## COPB2, Coatomer subunit beta', Sus scrofa

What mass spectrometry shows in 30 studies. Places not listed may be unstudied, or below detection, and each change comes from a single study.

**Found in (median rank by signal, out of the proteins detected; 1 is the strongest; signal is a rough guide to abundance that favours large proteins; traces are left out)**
- oocytes — rank 150 of 1700 (1 study)
- endometrium — rank 290 of 5100 (1 study)
- pituitary gland — rank 330 of 6400 (1 study)
- IPEC-J2 cells — rank 200 of 2000 (1 study)
- pancreas — rank 360 of 6500 (2 studies, 320 to 400)
- stomach fundus — rank 250 of 2400 (1 study)
- IPEC-J2 cells (Sus scrofa with Salmonella enterica) — rank 250 of 2100 (1 study)
- pancreatic ductal organoids — rank 520 of 8300 (1 study)
- airway leukocytes — rank 290 of 2400 (1 study)
- proximal colon — rank 370 of 3500 (1 study)
- ileum — rank 380 of 3300 (1 study)
- jejunum — rank 390 of 3500 (1 study)
- distal colon — rank 380 of 3200 (1 study)
- granulosa cells — rank 400 of 3700 (2 studies, 230 to 580)
- jejunum — rank 260 of 1300 (1 study)
- cecum — rank 450 of 3500 (1 study)
- jejunum (Sus scrofa domesticus with Porcine epidemic diarrhea virus) — rank 280 of 1300 (1 study)
- duodenum — rank 480 of 3500 (1 study)
- left atrium — rank 610 of 5200 (1 study)
- lung — rank 580 of 4200 (2 studies, 470 to 690)
- peripheral blood mononuclear cells — rank 500 of 2800 (1 study)
- breast — rank 430 of 2200 (1 study)
- kidney — rank 540 of 3300 (1 study)
- right atrium — rank 690 of 5200 (1 study)
- lung lower lobe — rank 570 of 3200 (1 study)
- anterior pituitary cells — rank 810 of 6400 (1 study)
- stomach pylorus — rank 560 of 3000 (1 study)
- lung upper lobe — rank 550 of 2900 (1 study)
- left ventricle — rank 770 of 5000 (1 study)
- artery — rank 500 of 2100 (1 study)
- liver — rank 710 of 3700 (2 studies, 570 to 850)
- right ventricle — rank 860 of 5000 (1 study)
- lung — rank 860 of 4600 (1 study)
- vocal fold — rank 630 of 1600 (1 study)
- small intestine submucosa — rank 580 of 1300 (1 study)
- skeletal muscle — rank 910 of 3000 (1 study)
- caudate nucleus — rank 1300 of 5100 (1 study)
- longissimus dorsi muscle — rank 1500 of 5100 (1 study)
- cerebral cortex — rank 1600 of 4600 (1 study)
- heart — rank 1500 of 2400 (1 study)
- heart left ventricle — rank 2000 of 3500 (1 study)

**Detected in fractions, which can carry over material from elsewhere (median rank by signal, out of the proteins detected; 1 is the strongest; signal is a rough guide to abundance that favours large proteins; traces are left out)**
- artery, decellularized extracellular matrix — rank 380 of 2400 (1 study)
- liver, microsomes — rank 310 of 1600 (1 study)
- gastric parietal cells, tubulovesicles — rank 590 of 2400 (1 study)
- gastric parietal cells, stimulation-associated vesicles — rank 650 of 2400 (1 study)

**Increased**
- Duchenne muscular dystrophy model (DMD exon 52 deletion) vs wild type — skeletal muscle (tibialis cranialis) of 3.5-month-old pigs — 1.7× (n=3)